Homo sapiens TMEM167A (Protein kish-A) [Q8TBQ9] (entries 1 to 199 of 399)

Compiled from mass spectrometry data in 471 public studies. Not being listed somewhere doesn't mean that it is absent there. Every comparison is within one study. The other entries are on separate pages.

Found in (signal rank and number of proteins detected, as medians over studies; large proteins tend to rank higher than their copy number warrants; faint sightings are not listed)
- IMR-90 cells | no. 49 of 7500 (1 study)
- skin organoid epidermis | no. 420 of 7100 (1 study)
- articular chondrocytes | no. 500 of 7200 (1 study)
- NCI-H660 cells | no. 640 of 9500 (1 study)
- iPSC-derived endothelial cells | no. 690 of 6700 (1 study)
- HMy2.C1R cells | no. 790 of 7700 (1 study)
- neural stem cells | no. 870 of 8400 (2 studies, 860 to 890)
- HaCaT cells | no. 880 of 8400 (3 studies, 860 to 5500)
- iPSC-derived neurons | no. 800 of 6900 (3 studies, 710 to 1900)
- OV231 cells | no. 830 of 7200 (1 study)
- SW1463 cells | no. 910 of 8600 (1 study)
- OVSAHO cells | no. 690 of 5000 (1 study)
- MV4-11 cells | no. 900 of 8100 (2 studies, 460 to 1300)
- CaOV3 cells | no. 760 of 5000 (1 study)
- intestinal organoid monolayers (Homo sapiens with microbial community) | no. 910 of 6300 (1 study)
- HT-29 cells | no. 1000 of 8300 (4 studies, 730 to 1900)
- SK-MEL-2 cells | no. 950 of 6600 (1 study)
- CD8+ CAR-T cells | no. 940 of 6400 (1 study)
- iPSC-derived dopaminergic neurons | no. 1100 of 8800 (1 study)
- patient-derived tumoroids | no. 1000 of 6600 (1 study)
- A2780 cells | no. 1100 of 7300 (3 studies, 1100 to 3200)
- dermal fibroblasts | no. 1000 of 6100 (4 studies, 690 to 4900)
- EGI-1 cells | no. 990 of 5800 (1 study)
- hepatic stellate cells | no. 1100 of 6400 (1 study)
- CD8+ T cells | no. 760 of 2900 (1 study)
- blood outgrowth endothelial cells | no. 1300 of 8300 (1 study)
- OV81.2 cells | no. 1200 of 7200 (1 study)
- glioblastoma stem cells | no. 720 of 2500 (1 study)
- pheochromocytoma cells | no. 880 of 3600 (1 study)
- NIH:OVCAR-3 cells | no. 1000 of 4900 (1 study)
- cultured adipocytes | no. 1200 of 6000 (1 study)
- T cells | no. 990 of 4400 (3 studies, 880 to 2400)
- QH cells | no. 900 of 3500 (1 study)
- prostate cancer organoids | no. 1300 of 7100 (1 study)
- ES-2 cells | no. 1100 of 4800 (1 study)
- endothelial colony forming cells | no. 1400 of 8300 (1 study)
- myotubes | no. 1100 of 4800 (1 study)
- amniotic fluid cells | no. 840 of 2700 (1 study)
- HCT-15 cells | no. 1200 of 5400 (1 study)
- liver endothelial cells | no. 1500 of 8400 (1 study)
- pancreatic islets | no. 1400 of 6900 (1 study)
- blood | no. 1000 of 3400 (1 study)
- jejunal enteroids | no. 1400 of 6700 (1 study)
- induced pluripotent stem cells | no. 1500 of 7800 (8 studies, middle half 1300 to 2500)
- skeletal muscle myotubes | no. 1000 of 3600 (1 study)
- BLM cells | no. 1600 of 7700 (1 study)
- trophectoderm-like cells | no. 1700 of 8600 (1 study)
- RD cells | no. 1600 of 7700 (2 studies, 390 to 2900)
- H441 cells | no. 1600 of 7600 (3 studies, 1600 to 2100)
- cardiac endothelial cells | no. 1800 of 8400 (1 study)
- duodenum | no. 740 of 1500 (1 study)
- liver sinusoidal endothelial cells | no. 1600 of 6800 (1 study)
- exocrine pancreas | no. 1500 of 5800 (2 studies, 1400 to 1600)
- cultured cancer cells | no. 1800 of 8300 (1 study)
- leukemic stem/progenitor cells | no. 1700 of 7800 (1 study)
- A549 cells | no. 1700 of 7200 (11 studies, middle half 1600 to 2500)
- carotid atherosclerotic plaque | no. 1300 of 4400 (1 study)
- OVCAR-3 cells | no. 1800 of 8700 (2 studies, 680 to 3000)
- lung tumor | no. 1600 of 6800 (2 studies, 1500 to 1700)
- iPSC-derived microglia | no. 1400 of 5000 (2 studies, 780 to 2000)
- MCF10A cells | no. 1700 of 7200 (5 studies, 760 to 4900)
- LNCaP cells | no. 1700 of 6600 (3 studies, 610 to 1700)
- lymphoma cell lines | no. 2000 of 9100 (1 study)
- iPSC-derived macrophages | no. 2000 of 9100 (1 study)
- K562 cells | no. 1800 of 7100 (9 studies, middle half 1400 to 2600)
- HT-1080 cells | no. 1700 of 6600 (4 studies, 870 to 3000)
- temporal artery | no. 1400 of 4200 (1 study)
- kidney endothelial cells | no. 2000 of 8500 (1 study)
- lung endothelial cells | no. 2000 of 8500 (1 study)
- MM1 cells | no. 1600 of 5900 (3 studies, 1500 to 3700)
- brain endothelial cells | no. 2000 of 8500 (1 study)
- kidney organoids | no. 1400 of 4200 (1 study)
- PC-3 cells | no. 1800 of 6600 (6 studies, 630 to 4100)
- PEO1 cells | no. 1700 of 6300 (1 study)
- aortic endothelial cells | no. 2000 of 8600 (1 study)
- infected red blood cells (Plasmodium falciparum with Homo sapiens) | no. 950 of 1900 (1 study)
- anterior lens capsule | no. 1600 of 5500 (1 study)
- SK-MEL-147 cells | no. 2000 of 8000 (1 study)
- jejunal enterocytes | no. 1700 of 6200 (1 study)
- astrocytes | no. 1600 of 4800 (2 studies, 990 to 2200)
- iPSC-derived cardiomyocytes | no. 1900 of 6500 (3 studies, 930 to 4700)
- HAP1 cells | no. 1900 of 7100 (5 studies, 1100 to 3200)
- Ishikawa cells | no. 1500 of 3900 (1 study)
- EA.hy926 cells | no. 2100 of 7900 (2 studies, 1500 to 2600)
- SUM159PT cells | no. 1800 of 6000 (2 studies, 900 to 2700)
- iPSC-derived astrocytes | no. 1900 of 6900 (2 studies, 750 to 3100)
- microglia | no. 2000 of 7200 (1 study)
- IGROV1 cells | no. 1700 of 5200 (1 study)
- occipital artery | no. 1600 of 4200 (1 study)
- pancreas | no. 1900 of 6200 (3 studies, 1700 to 2600)
- NCI-H1975 cells | no. 2200 of 7900 (1 study)
- thoracic aorta | no. 2000 of 6800 (1 study)
- THP-1 macrophages | no. 1700 of 4800 (6 studies, 620 to 2900)
- LN-229 cells | no. 1400 of 2900 (1 study)
- LPS141 cells | no. 2100 of 6600 (1 study)
- placenta barrier model | no. 2100 of 7000 (1 study)
- ovarian tumor | no. 2200 of 7700 (2 studies, 1500 to 2900)
- liver metastasis | no. 2200 of 7000 (1 study)
- telencephalic organoids | no. 2000 of 5900 (1 study)
- induced neurons | no. 2100 of 6700 (4 studies, 1100 to 3800)
- A431 cells | no. 2300 of 7900 (3 studies, 1600 to 4800)
- SK-OV-3 cells | no. 1800 of 4900 (2 studies, 890 to 2700)
- NCI-H2030 cells | no. 2000 of 5600 (2 studies, 1700 to 2200)
- melanoma cells | no. 2100 of 6100 (2 studies, 920 to 3200)
- monocyte-derived macrophages | no. 2000 of 5800 (4 studies, 1800 to 2200)
- cytotrophoblast progenitor cells | no. 1400 of 2900 (1 study)
- adrenal gland | no. 2000 of 5600 (2 studies, 1500 to 2500)
- limbal epithelial stem cells | no. 1700 of 4100 (1 study)
- skeletal muscle | no. 1800 of 4200 (3 studies, 970 to 1800)
- H4 neuroglioma cells | no. 1600 of 3500 (1 study)
- coronary artery endothelial cells | no. 1900 of 4800 (1 study)
- MCF7 cells | no. 2300 of 6500 (10 studies, middle half 1600 to 2800)
- glioma stem cells | no. 2400 of 7000 (1 study)
- HEK293 cells | no. 2300 of 6900 (21 studies, middle half 1700 to 2600)
- dentate gyrus | no. 2000 of 4900 (1 study)
- skin | no. 1700 of 3800 (4 studies, 650 to 2400)
- HepG2 cells | no. 2500 of 7800 (12 studies, middle half 2100 to 3100)
- NUGC-4 cells | no. 1400 of 2300 (1 study)
- HUVEC | no. 2500 of 7500 (4 studies, 940 to 4000)
- LGG275 astrocytoma cells | no. 2100 of 5300 (1 study)
- colorectal tumor | no. 2600 of 8000 (2 studies, 2300 to 2900)
- OE33 cells | no. 2000 of 4600 (2 studies, 1500 to 2500)
- MKN45 cells | no. 1400 of 2400 (1 study)
- SF188 cells | no. 1500 of 2800 (1 study)
- A375 cells | no. 2200 of 5600 (8 studies, middle half 1800 to 2800)
- JHOC-5 cells | no. 2400 of 6900 (2 studies, 900 to 3900)
- HEK293T cells | no. 2500 of 7400 (11 studies, middle half 1600 to 3200)
- glioblastoma cells | no. 2300 of 6400 (3 studies, 1200 to 4200)
- Huh7 cells | no. 2500 of 7500 (6 studies, 1300 to 4600)
- hepatocytes | no. 2000 of 4500 (5 studies, 1600 to 3000)
- myocardium | no. 2300 of 6000 (1 study)
- HEL cells | no. 2200 of 5500 (1 study)
- interventricular septum | no. 2200 of 5400 (1 study)
- H1299 cells | no. 2600 of 7500 (2 studies, 1500 to 3700)
- 3D bone model | no. 1700 of 3300 (1 study)
- parietal cortex | no. 1800 of 3700 (1 study)
- PSN1 cells | no. 2800 of 8900 (1 study)
- liver | no. 2100 of 4900 (13 studies, middle half 1500 to 2600)
- U2OS cells | no. 2500 of 6700 (9 studies, middle half 1400 to 3700)
- monocytes (Homo sapiens with Zika virus) | no. 1600 of 2800 (1 study)
- temporal cortex | no. 2200 of 5300 (1 study)
- KURAMOCHI cells | no. 2200 of 5100 (1 study)
- stratum corneum | no. 1800 of 3500 (1 study)
- 22Rv1 cells | no. 2500 of 6700 (3 studies, 2200 to 3800)
- CD4+ T cells | no. 2700 of 7700 (2 studies, 2600 to 2900)
- mobilized peripheral blood CD34+ cells | no. 2800 of 8300 (1 study)
- monocytes | no. 1700 of 2800 (1 study)
- THP-1 cells | no. 2300 of 5200 (4 studies, 1000 to 3700)
- brain | no. 2300 of 5500 (2 studies, 950 to 3700)
- blood neutrophils | no. 2000 of 3800 (7 studies, 1200 to 2500)
- DKFZ-BT66 cells | no. 2400 of 5700 (1 study)
- bone marrow mesenchymal progenitor cells | no. 1900 of 3500 (1 study)
- amnion | no. 1500 of 2100 (1 study)
- germinal vesicle oocytes | no. 2500 of 6000 (1 study)
- pancreatic duct-like organoids | no. 2100 of 4200 (1 study)
- sputum | no. 1600 of 2600 (1 study)
- Calu-3 cells (Homo sapiens with Severe acute respiratory syndrome coronavirus 2) | no. 2800 of 7400 (4 studies, 740 to 5100)
- RH36 cells | no. 2100 of 4300 (1 study)
- DU145 cells | no. 2600 of 6200 (2 studies, 2300 to 2900)
- SaOS-2 cells | no. 2700 of 7000 (1 study)
- medulla oblongata | no. 1800 of 2900 (1 study)
- HEK293A cells | no. 2200 of 4400 (1 study)
- AGS cells | no. 2400 of 5300 (3 studies, 2200 to 3100)
- MDA-MB-231 cells | no. 2400 of 5200 (10 studies, middle half 1200 to 3100)
- Calu-3 cells | no. 2900 of 7400 (2 studies, 980 to 4900)
- umbilical vein endothelial cells | no. 2600 of 5900 (3 studies, 2200 to 3400)
- intermediate monocytes | no. 2200 of 4100 (1 study)
- KM12SM cells | no. 2800 of 6700 (1 study)
- bone marrow mesenchymal stromal cells | no. 2400 of 4800 (2 studies, 1000 to 3700)
- hepatocyte spheroids | no. 1900 of 3100 (1 study)
- endometrium | no. 2200 of 4000 (1 study)
- MEG-01 cells | no. 3000 of 7300 (2 studies, 1400 to 4500)
- colorectal adenoma | no. 2500 of 5200 (2 studies, 2100 to 2900)
- colon goblet cells | no. 2900 of 6800 (1 study)
- tumor pericytes | no. 2600 of 5600 (1 study)
- OVCAR-8 cells | no. 2800 of 6000 (1 study)
- vertebra bone marrow | no. 2600 of 5400 (1 study)
- Huh7 cells (Homo sapiens with Severe acute respiratory syndrome coronavirus 2) | no. 3100 of 7600 (1 study)
- intracellular in epithelial cells (Pseudomonas aeruginosa with Homo sapiens) | no. 2300 of 4200 (1 study)
- transplanted colon organoids | no. 2900 of 6700 (1 study)
- epidermis of skin equivalent | no. 2200 of 3700 (1 study)
- UM-UC-3 cells | no. 2600 of 5200 (1 study)
- cardiac organoids | no. 2600 of 5200 (2 studies, 1900 to 3400)
- enteroids | no. 2900 of 6300 (1 study)
- iPSC-derived cardiac cells | no. 3000 of 6800 (1 study)
- left ventricle | no. 2700 of 5300 (2 studies, 2300 to 3000)
- epidermal keratinocytes | no. 2100 of 3400 (2 studies, 2000 to 2300)
- foreskin fibroblasts | no. 2000 of 3000 (1 study)
- stem cell-derived cardiomyocyte aggregates | no. 2300 of 4000 (1 study)
- Jurkat cells | no. 3100 of 6800 (7 studies, 760 to 4300)
- astrocytes (Homo sapiens with Severe acute respiratory syndrome coronavirus 2) | no. 2800 of 5600 (1 study)
- astrocytes (Homo sapiens with Human immunodeficiency virus 1 with Severe acute respiratory syndrome coronavirus 2) | no. 2800 of 5600 (1 study)
- peripheral blood leukemia cells | no. 2900 of 5600 (3 studies, 2200 to 3500)
- Panc-1 cells | no. 3100 of 6600 (3 studies, 1500 to 3600)
- heart | no. 2500 of 4300 (2 studies, 2400 to 2600)
- neural progenitor cells | no. 3300 of 7500 (2 studies, 3000 to 3700)
- dermal microvascular endothelial cells | no. 3200 of 6700 (2 studies, 2900 to 3400)
- HSMM-C3 cells | no. 2500 of 4100 (1 study)
- DKFZ-BT40 cells | no. 2900 of 5600 (1 study)